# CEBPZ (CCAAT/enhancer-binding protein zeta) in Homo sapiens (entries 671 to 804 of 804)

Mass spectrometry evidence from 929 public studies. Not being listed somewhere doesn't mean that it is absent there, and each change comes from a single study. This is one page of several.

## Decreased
* basal-out suspension culture vs Matrigel culture, both in differentiation medium for 6 days, in human jejunal enteroids derived from adult stem cells: 2× (n=4)
* apical-out suspension culture vs Matrigel culture, both in differentiation medium for 6 days, in human jejunal enteroids derived from adult stem cells: 2.5× (n=4)
* heat shock (0 h recovery) vs mock shock, in NP-40-soluble proteins of human K562 cells: 1.5× (n=3)
* heat shock (2 h recovery) vs mock shock, in NP-40-soluble proteins of human K562 cells: 1.5× (n=3)
* LNCaP prostate cancer cells vs benign RWPE-1 cells, both in MEM, in human LNCaP prostate cancer cells vs human RWPE-1 benign prostate epithelial cells: 1.7× (n=3)
* day 15 of differentiation vs day 0, wild type, in human LUHMES cells differentiated towards neurons in culture: 4× (n=3)
* TGF-β1 (10 days) vs untreated, in human MCF10A cells: 1.4× (n=2)
* co-culture with neural progenitor cells vs spheroids alone, in human MCF-7 breast cancer cells FACS-sorted from 3D spheroids: 1.4× (n=4)
* long-term estrogen-deprived (LTED) vs parental, both serum-starved and unstimulated, in human MCF7 breast cancer cells: 2× (n=3)
* long-term estrogen-deprived (LTED) cells in their own estrogen-free medium vs parental cells in normal medium, in human MCF7 breast cancer cells: 2× (n=3)
* tamoxifen-resistant (TAMR) cells with 4-hydroxytamoxifen vs parental cells in normal medium, in human MCF7 breast cancer cells: 1.6× (n=3)
* long-term estrogen deprivation vs parental regular medium, in human MCF7 breast cancer cells: 2.3× (n=3)
* palbociclib (7 days) vs DMSO, in serum-containing medium, in human MDA-MB-231 breast cancer cells: 2.3× (n=2)
* palbociclib (7 days) vs DMSO, serum-free medium for the last 24 h, in human MDA-MB-231 breast cancer cells: 2× (n=3)
* actinomycin D (18 h) vs untreated, in human MDA-MB-231 breast cancer cells: 2.4× (n=5)
* MDA-MB-231 triple-negative breast cancer cells vs non-tumorigenic MCF-10A cells, in human MDA-MB-231 breast cancer cells vs human MCF-10A breast epithelial cells: 5.9× (n=9)
* PMA vs untreated, in human MO3.13 oligodendroglial cell line: 1.7× (n=3)
* CAF-induced MDSC vs immature dendritic cells, in monocyte-derived myeloid cells from healthy human blood donors: 1.8× (n=3)
* neural progenitor cells vs pluripotent stem cells, in neural progenitor cells differentiated from human induced pluripotent stem cells vs human induced pluripotent stem cells: 4× (n=6)
* day 21 neural stem cells vs day 0 iPSCs, in 3D neural stem cell spheroids derived from human SBAD2 iPSCs by neural induction vs human SBAD2 induced pluripotent stem cells: 3.4× (n=5)
* RMC-7977 (168 h) vs DMSO, in human PANC-1 pancreatic cancer cells: 1.7× (n=3)
* 500 nM brequinar (7 days) vs DMSO, in human PaTu-8902 pancreatic cancer cells: 1.3× (n=3)
* 5 uM brequinar (7 days) vs DMSO, in human PaTu-8902 pancreatic cancer cells: 2× (n=3)
* PC3 prostate cancer cells vs benign RWPE-1 cells, both in MEM, in human PC3 prostate cancer cells vs human RWPE-1 benign prostate epithelial cells: 1.7× (n=3)
* day 3 vs day 0 of neuronal induction, 2D culture, in human ReNcell neural stem cells differentiated into neurons: 1.6× (n=2)
* day 8 vs day 0 of neuronal induction, 2D culture, in human ReNcell neural stem cells differentiated into neurons: 2.4× (n=2)
* day 18 vs day 0 of neuronal induction, 2D culture, in human ReNcell neural stem cells differentiated into neurons: 2.2× (n=2)
* day 3 vs day 0 of neuronal induction, 3D culture, in human ReNcell neural stem cells differentiated into neurons: 1.9× (n=2); this study has 2 more such comparisons
* 6 h recovery vs no recovery after 1.75 mM formaldehyde, wild type, in DNA-cross-linked proteins purified (PxP) from human RPE1 cells: 6.1× (n=3)
* retinoic acid (7 days) vs vehicle, in human SH-SY5Y neuroblastoma cells: 1.9× (n=3)
* differentiated vs undifferentiated, wild type, in human SH-SY5Y neuroblastoma cells: 1.7× (n=3)
* retinoic acid in 3% FBS for 6 days vs undifferentiated, in human SH-SY5Y neuroblastoma cells: 1.5× (n=3)
* retinoic acid then retinoic acid plus TPA in 3% FBS for 6 days vs undifferentiated, in human SH-SY5Y neuroblastoma cells: 1.9× (n=3)
* 4 days vs 0 min of differentiation, in human pluripotent stem cells differentiating into cerebral organoids: 1.5× (n=4)
* 8 days vs 0 min of differentiation, in human pluripotent stem cells differentiating into cerebral organoids: 1.8× (n=4)
* oxaliplatin vs untreated, both with OGT knockdown, in human SW620 colorectal cancer cells: 2.2× (n=3)
* PMA-differentiated M0 macrophages vs undifferentiated THP-1 monocytes, in PMA-differentiated human THP-1 macrophages vs human THP-1 cells: 1.5× (n=3)
* DON plus prostratin vs untreated, in human U1 promonocytic cells latently infected with HIV-1: 1.4× (n=3)
* DON plus prostratin vs untreated, in human U937 promonocytic cells: 1.4× (n=3)
* aging vs control, in human WI-38 fibroblast cells: 1.8×

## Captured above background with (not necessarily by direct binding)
* 45S rRNA FISH+ labeling vs control, in streptavidin pull-downs of biotinylated proteins from fixed human cultured cells: quantified only in 45S rRNA FISH+ (n=3)
* SpCas9-Flag pull-down vs negative control pull-down, in anti-FLAG pull-downs from human DU145 cells: 2.2× (n=3)
* x-alk-IAA probe with UV vs DMSO vehicle, in neutravidin pull-downs of clicked probe-labeled proteins from human epithelial cancer cells: 13× (n=4)
* ADAR1 p110 wild-type bait vs GFP control bait, no interferon, in tagged-bait pull-downs from human Flp-In T-REx 293 cells: quantified only in p110 WT untreated (n=3)
* ADAR1 p150 wild-type bait vs GFP control bait, no interferon, in tagged-bait pull-downs from human Flp-In T-REx 293 cells: quantified only in p150 WT untreated (n=2)
* ADAR1 p110 wild-type bait vs GFP control bait, interferon treated, in tagged-bait pull-downs from human Flp-In T-REx 293 cells: quantified only in p110 WT IFN (n=3)
* ADAR1 p150 wild-type bait vs GFP control bait, interferon treated, in tagged-bait pull-downs from human Flp-In T-REx 293 cells: quantified only in p150 WT IFN (n=3)
* BirA-ADAR1 p110 vs BirA-GFP, both poly(I:C) treated, in BioID proximity-labeling pull-downs from human Flp-In T-REx 293 cells: quantified only in p110 poly(I:C) (n=3)
* SRBD1-HA pull-down vs parental cells without HA tag, in anti-HA pull-downs from formaldehyde-crosslinked human HAP1 cells: 2.3× (n=4)
* DDX5 IP vs IgG IP, mock-infected, in anti-DDX5 immunoprecipitates from human HCT116 cells: quantified only in Mock DDX5 (n=2)
* anti-IGF2BP3 pull-down vs control IgG, tunicamycin, in anti-IGF2BP3 or control IgG immunoprecipitates from human HCT116 cells: quantified only in IGF2BP3 tunicamycin (n=3)
* anti-IGF2BP3 pull-down with RNase wash vs control IgG, DMSO vehicle, in anti-IGF2BP3 or control IgG immunoprecipitates from human HCT116 cells: quantified only in IGF2BP3 DMSO RNase (n=3)
* TurboID-UPF3B wild type vs TurboID control, in proximity-labelled proteins in human Flp-In T-REx 293 UPF3B knockout cells: quantified only in UPF3B wild type (n=3)
* full-length RNPS1-UltraID vs NLS-UltraID control, in streptavidin pull-downs of biotinylated proteins from human HEK293 Flp-In T-REx cells expressing Myc-UltraID constructs: 10× (n=4)
* Flag-GNL3 pull-down vs Flag vector control pull-down, in anti-Flag pull-downs from human HEK293 cells stably expressing Flag vector or Flag-GNL3: quantified only in Flag-GNL3 (n=3)
* P525L eGFP-FUS co-IP vs FLAG-eGFP control co-IP, in anti-GFP co-IPs from human HEK293T cells expressing eGFP-tagged proteins: 4.9× (n=3)
* 3xFLAG-PDCD11 pull-down vs empty FLAG vector, with non-targeting siRNA, in anti-FLAG pull-downs from human HEK293T cells: quantified only in PDCD11 siCTRL (n=3)
* 3xFLAG-RRP1B pull-down vs empty FLAG vector, with non-targeting siRNA, in anti-FLAG pull-downs from human HEK293T cells: quantified only in RRP1B siCTRL (n=3)
* SFB-FAM134B pull-down vs SFB-empty pull-down, both with non-targeting siRNA, in pull-downs of SFB-tagged proteins from human HEK293T cells: 2.4× (n=3)
* CEP70 CC1-2 fragment pull-down vs RAF1 control pull-down, in anti-FLAG pull-downs from human HEK293T cells transfected with N-terminal Strep-Flag-tagged constructs: 41× (n=6)
* K1 anti-dsRNA antibody pull-down vs control, after RNase T1 treatment, in anti-dsRNA antibody pull-downs from RNase T1-treated human HEK293T cell lysate: quantified only in K1 antibody (n=4)
* EMC1-myc (Bpa variants) pull-down vs empty vector control, in anti-myc pull-downs from human HEK293T cells: quantified only in EMC1-myc Bpa (n=4)
* NUDT5-3xFlag pull-down vs untagged control pull-down, in anti-FLAG pull-downs from human HEK293T cells: 4.4× (n=3, technical repeats)
* MBD3-3xFLAG pull-down vs untagged control pull-down, in anti-FLAG pull-downs from nuclear extract of human induced pluripotent stem cells: 4.8× (n=3)
* anti-DCAF1 pull-down vs IgG pull-down, VPR08 (150)-treated cells, in immunoprecipitates from human JJN3 myeloma cells: 2.6× (n=3)
* GFP-USP7 pull-down vs GFP alone, in anti-GFP pull-downs from human K562 cells: quantified only in GFP-USP7 (n=3)
* His6-Max pull-down vs His6-GFP control pull-down, in His6-tagged bait pull-downs on m-IMAC columns from human MCF-7 cell lysate: 3.7× (n=3, technical repeats)
* HILPDA-TurboID pull-down vs NES-TurboID pull-down, in streptavidin pull-downs from human RCC4 clear cell renal carcinoma cells expressing TurboID fusions: 2× (n=2)
* CDK11 pull-down vs rabbit IgG, DMSO-treated cells, in pull-downs from nuclear and chromatin lysates of human THP-1 cells: quantified only in CDK11 DMSO (n=3)
* CDK11 pull-down vs rabbit IgG, OTS964-treated cells, in pull-downs from nuclear and chromatin lysates of human THP-1 cells: quantified only in CDK11 OTS964 (n=3)
* GFP-FAM111A wild type with doxycycline vs no doxycycline, in GFP-Trap pull-downs from human U2OS cells with doxycycline-inducible GFP-FAM111 constructs: 2.5× (n=3)
* YFP-PML pull-down vs wild-type control pull-down, both treated with 1 uM arsenic for 2 h, in anti-GFP nanobody pull-downs from nuclear extracts of human U2OS cells: 2.6× (n=4)

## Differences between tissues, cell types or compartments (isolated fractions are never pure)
* embryonal carcinoma cells vs foreskin fibroblasts, in Homo sapiens: quantified only in EC cells (n=3)
* CAF secretome vs colorectal cancer cell secretome, in Homo sapiens culture medium: 1.3× lower (n=9)
* cancer-associated fibroblasts vs cancer cell lines, in Homo sapiens: 1.9× lower (n=3)
* nucleus vs cytosol, resting cells, in Homo sapiens CD4+ T cells: 15× higher (n=3)
* isolated cerebral vessels vs bulk cortical tissue, in cortical brain tissue of healthy adult humans: 12× higher (n=4)
* nucleus vs cytoplasm in mock-infected cells, in Homo sapiens cultured cells: 550× higher (n=4)
* embryonic stem cells vs foreskin fibroblasts, in Homo sapiens: quantified only in hESCs (n=3)
* fibroblasts vs embryonic stem cells, in Homo sapiens: 2.3× lower (n=3)
* fibroblasts vs iPSCs, in Homo sapiens: 2.5× lower (n=3)
* foreskin fibroblasts vs H9 embryonic stem cells, in Homo sapiens: 2.2× lower (n=3)
* foreskin fibroblasts vs HS980 embryonic stem cells, in Homo sapiens: 2× lower (n=3)
* nuclear vs cytoplasmic fraction, mock-infected, in Homo sapiens foreskin fibroblasts: quantified only in Nucleus mock (n=3)
* nuclear fraction vs cytoplasmic fraction, in Homo sapiens HEK293F cells: quantified only in nucleus input (n=4)
* microsomes vs cell lysate, in human HEK293T cells expressing cleavable epitope-tagged REEP5: 2.4× higher (n=3)
* microsomes vs cell lysate, in human HEK293T cells expressing cleavable epitope-tagged SEC61b: 2.5× higher (n=3)
* HepG2 cells vs PH5CH hepatocytes, in Homo sapiens: 2.4× higher (n=3)
* HT-29 cells vs iPSCs, in Homo sapiens: 1.7× lower (n=3)
* HUVECs vs iPSCs, in Homo sapiens: 7.9× lower (n=3)
* hiPS cells vs HEK293 cells, both carrying inducible KRAB-dCas9, in Homo sapiens: 1.7× higher (n=3)
* KURAMOCHI vs NIHOVCAR3 cells, in Homo sapiens: 1.6× lower (n=6)
* liver sinusoidal endothelial cells vs hepatocytes, in Homo sapiens: 3.1× higher (n=3)
* nucleus vs whole cell input, in human neural stem cells: 2.1× higher (n=4)
* nucleus vs cytosol, in human neural stem cells: 2.4× higher (n=4)
* PC3 vs 22RV1 cells, both vehicle controls in full medium, in Homo sapiens: 4.4× lower (n=2)
* RKO cells vs iPSCs, in Homo sapiens: 1.7× lower (n=3)

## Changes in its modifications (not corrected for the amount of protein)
* K13 acetylation (Q03701): HDAC3 knockout with catalytically inactive HDAC3 vs wild type, in human HAP1 cells: 2× higher (n=3)
* K206 acetylation (Q03701): HDAC3 knockout with catalytically inactive HDAC3 vs wild type, in human HAP1 cells: 1.6× higher (n=3)
* K211 acetylation (Q03701): HDAC3 knockout with catalytically inactive HDAC3 vs wild type, in human HAP1 cells: 1.5× higher (n=3)
* K221 acetylation (Q03701): HDAC3 knockout with catalytically inactive HDAC3 vs wild type, in human HAP1 cells: 1.3× higher (n=3)
* K314 acetylation (Q03701): HDAC3 knockout with catalytically inactive HDAC3 vs wild type, in human HAP1 cells: 1.7× higher (n=3)
* K551 acetylation (Q03701): HDAC3 knockout with catalytically inactive HDAC3 vs wild type, in human HAP1 cells: 1.5× higher (n=3)
* K695 acetylation (Q03701): HDAC3 knockout with catalytically inactive HDAC3 vs wild type, in human HAP1 cells: 2.2× higher (n=3)
* K717 acetylation (Q03701): HDAC3 knockout with catalytically inactive HDAC3 vs wild type, in human HAP1 cells: 1.6× higher (n=3)
* S149 phosphorylation (Q03701): 1 day vs 0 min of differentiation, in human pluripotent stem cells differentiating into cerebral organoids: 1.3× lower (n=4)
* S149 phosphorylation (Q03701): 4 days vs 0 min of differentiation, in human pluripotent stem cells differentiating into cerebral organoids: 1.7× lower (n=4)
* S149 phosphorylation (Q03701): 8 days vs 0 min of differentiation, in human pluripotent stem cells differentiating into cerebral organoids: 2.3× lower (n=4)
* S154 phosphorylation (Q03701): copanlisib plus subasumstat (24 h) vs vehicle control (24 h), in human pancreatic ductal adenocarcinoma cells: 1.7× lower (n=3)
* S154 phosphorylation (Q03701): 4 days vs 0 min of differentiation, in human pluripotent stem cells differentiating into cerebral organoids: 1.9× lower (n=4)
* S154 phosphorylation (Q03701): 8 days vs 0 min of differentiation, in human pluripotent stem cells differentiating into cerebral organoids: 2.9× lower (n=4)
* S629 phosphorylation (Q03701): monkeypox virus infection (24 h) vs mock, in human foreskin fibroblast HFF-1 cells: 2× lower (n=5)
* S629 phosphorylation (Q03701): cardiac progenitor cell EVs (30 min) vs PBS, in human HMEC-1 microvascular endothelial cells: 1.8× higher (n=3)
* S629 phosphorylation (Q03701): calcium ionophore-derived EVs (30 min) vs PBS, in human HMEC-1 microvascular endothelial cells: 1.8× higher (n=3)
* S629 phosphorylation (Q03701): 500 nM HSND80 (4 h) vs DMSO, in human MDA-MB-231 breast cancer cells: 1.7× higher (n=4)
* S629 phosphorylation (Q03701): okadaic acid vs untreated, in human retinal pigment epithelial cells: 1.5× lower (n=3)
* S629 phosphorylation (Q03701): DYRK1B-SFB overexpression (doxycycline, 36 h) vs DYRK1B control line, in human RPE1 epithelial cells: 1.5× lower (n=2)
* S629 phosphorylation (Q03701): 4 days vs 0 min of differentiation, in human pluripotent stem cells differentiating into cerebral organoids: 1.5× lower (n=4)
* S629 phosphorylation (Q03701): 8 days vs 0 min of differentiation, in human pluripotent stem cells differentiating into cerebral organoids: 1.8× lower (n=4)
* S629 phosphorylation (Q03701): LB-100 (4 µM, 12 h) vs untreated, in human SW-480 colorectal adenocarcinoma cells: 1.6× lower (n=4)
* S835 phosphorylation (Q03701): 2 µM rosiglitazone vs solvent control, in differentiated human SGBS adipocytes at day 12: 1.6× higher (n=4)
* S959 phosphorylation (Q03701): 10% serum (10 min) vs untreated, in human HaCaT cells: 5× higher (n=4)
* S959 phosphorylation (Q03701): kinase-dead DYRK1A(K188R)-SFB vs wild-type DYRK1A-SFB overexpression, in human RPE-1 retinal pigment epithelial cells: 1.5× higher (n=4)
* S973 phosphorylation (Q03701): cisplatin for 24 h vs untreated, V5 control cells, in human OVCAR5 ovarian cancer cells: 3.5× lower (n=4)
* S973 phosphorylation (Q03701): cisplatin for 24 h vs untreated, V5-CT45 cells, in human OVCAR5 ovarian cancer cells: 3.4× lower (n=4)
* S973 phosphorylation (Q03701): 10 µM ALGERNON (72 h) vs untreated, in human U251 glioblastoma cells: 1.9× higher (n=4)
* T155 phosphorylation (Q03701): copanlisib (24 h) vs vehicle control (24 h), in human pancreatic ductal adenocarcinoma cells: 2.3× lower (n=3)
* T155 phosphorylation (Q03701): copanlisib plus subasumstat (24 h) vs vehicle control (24 h), in human pancreatic ductal adenocarcinoma cells: 2.4× lower (n=3)
* T156 phosphorylation (Q03701): vvDD-IL2 vaccinia virus infection vs mock, in human PANC-1 pancreatic carcinoma cells: 1.8× lower (n=4)
* T156 phosphorylation (Q03701): copanlisib (24 h) vs vehicle control (24 h), in human pancreatic ductal adenocarcinoma cells: 2.9× lower (n=3)
* T156 phosphorylation (Q03701): copanlisib plus subasumstat (24 h) vs vehicle control (24 h), in human pancreatic ductal adenocarcinoma cells: 3.3× lower (n=3)
* T951 phosphorylation (Q03701): 10% serum (10 min) vs untreated, in human cardiac myocytes (HCM) in culture: 15× higher (n=4)
* T951 phosphorylation (Q03701): 10% serum (10 min) vs untreated, in human DLD-1 cells: 39× higher (n=4)
* T951 phosphorylation (Q03701): 10% serum (10 min) vs untreated, in human HaCaT cells: 15× lower (n=4)